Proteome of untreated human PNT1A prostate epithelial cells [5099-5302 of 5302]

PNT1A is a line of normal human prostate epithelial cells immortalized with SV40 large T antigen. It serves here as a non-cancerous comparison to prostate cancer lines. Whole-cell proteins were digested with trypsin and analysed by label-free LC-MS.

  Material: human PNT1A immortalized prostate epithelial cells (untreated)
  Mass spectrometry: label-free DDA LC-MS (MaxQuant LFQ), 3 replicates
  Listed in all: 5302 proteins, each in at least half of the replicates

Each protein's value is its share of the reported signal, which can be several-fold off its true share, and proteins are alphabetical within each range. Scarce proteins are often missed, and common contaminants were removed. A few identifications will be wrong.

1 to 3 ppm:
  ABCB8
  ABHD4
  ADSS1
  AFTPH
  AGO1
  ANKRD12
  APC
  ARFRP1
  ARL15
  ARRDC1
  ASMTL
  ATG9A
  ATP13A3
  B4GALT1
  BAG4
  BIRC2/BIRC3
  BOLA1
  BRMS1
  C3orf38
  C8orf82
  CAPN7
  CASP4
  CASP8
  CASTOR2
  CCDC186
  CDC123
  CDK16
  CEACAM1
  CENPH
  CFAP410
  CHDH
  CNNM4
  CRELD2
  CTU2
  CYLD
  DCAF11
  DGAT1
  DGKE
  DGKQ
  DHRS11
  DNM3
  DPAGT1
  DPP8
  DPYD
  E2F3
  EEPD1
  EML3
  EPB41L5
  EPDR1
  ERO1B
  FASTKD3
  FER
  FERMT1
  FMNL3
  FRMD6
  FSD1
  FSIP2
  GALC
  GFER
  GPR180
  GPT
  GRB7
  Tumor protein D52 (H0YC42)
  HECTD4
  HEMK2
  IFI44L
  IFT74
  INPP4B
  INTS15
  IQSEC1
  JMJD1C
  JMJD7
  KATNB1
  KCNAB2
  KDM3A
  KIDINS220
  KIF5C/KIF5A
  KLC3
  L1CAM
  LIG4
  LPCAT4
  LRATD2
  LRRC20
  LRRC8E
  LTV1
  MADD
  MAGED1
  MAP4K5
  MAPDA
  MARS2
  MEIS2/MEIS3P1/MEIS3/…
  MID1
  MTARC1
  MTFR1L
  MTG2
  MTIF3
  MTMR14
  MTMR3
  MTMR6
  MUS81
  NADSYN1
  NDOR1
  NEFL
  NKIRAS2
  NOL8
  NR2C2AP
  NSD1
  NSMCE2
  PACC1
  PAN2
  PANK2
  PIK3CA
  PKP4
  PLA2G15
  PMS2
  POMGNT2
  PPM1H
  PPP2R5A
  PRKCD
  PRKD1
  PRKD3
  PRR12
  PRXL2B
  RALGPS2
  RAPH1
  RIOK2
  RNF123
  RPAP2
  SAMD8
  SCO2
  SEPSECS
  SETX
  SGF29
  SHARPIN
  SIPA1L1
  SIPA1L3
  SIRT2
  SKA3
  SLC1A3
  SLC27A1
  SLC46A1
  SLC5A6
  SLC6A6
  SNAP47
  SOWAHC
  SPAG1
  SPIRE1
  STK11IP
  STXBP5
  STYX
  SVIL
  TAGLN3
  TASOR2
  TFAP2A
  TMEM177
  TMEM248
  TNK1
  TRAPPC10
  TRIM16/TRIM16L
  TRIM36
  TSC1
  TTYH3
  UBASH3B
  UNC93B1
  VRK2
  XPC
  ZBTB11
  ZCCHC3
  ZFHX3
  ZFYVE26
  ZNF280C
  ZNF595
  ZNFX1
  ZNHIT6

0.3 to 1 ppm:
  ANTXR2
  ARHGAP21
  ARID5B
  ATRN
  CD55
  CENPL
  CEP131
  CTSF
  DCTN5
  DIP2C
  ELP5
  FAM200C
  FHIP2B
  GDPGP1
  HASPIN
  IBTK
  ISG20L2
  KDM4B
  PLAT
  PMS1
  PPIP5K1
  RAB3IP
  RBKS
  RLF
  SLC4A7
  SYNE3
  TTC39C
  UBE3B
  ULK3

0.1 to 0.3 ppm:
  MTSS2